Equus caballus OSTF1 Osteoclast-stimulating factor 1 [A0A3Q2HUF7]

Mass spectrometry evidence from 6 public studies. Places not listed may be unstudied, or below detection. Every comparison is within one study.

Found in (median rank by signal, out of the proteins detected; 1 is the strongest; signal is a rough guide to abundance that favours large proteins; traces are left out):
myofibroblasts  no. 650 of 3200 (1 study)
superficial digital flexor tendon  no. 860 of 4600 (1 study)
common digital extensor tendon  no. 920 of 3800 (1 study)
deep digital flexor tendon  no. 950 of 3900 (1 study)
endometrium  no. 770 of 2000 (1 study)
right atrium  no. 1900 of 3900 (2 studies, 1400 to 2500)
left atrium  no. 2000 of 3800 (2 studies, 1300 to 2600)
articular cartilage  no. 1900 of 3000 (1 study)
left ventricle  no. 2200 of 3600 (2 studies, 1500 to 2800)
right ventricle  no. 2600 of 4600 (1 study)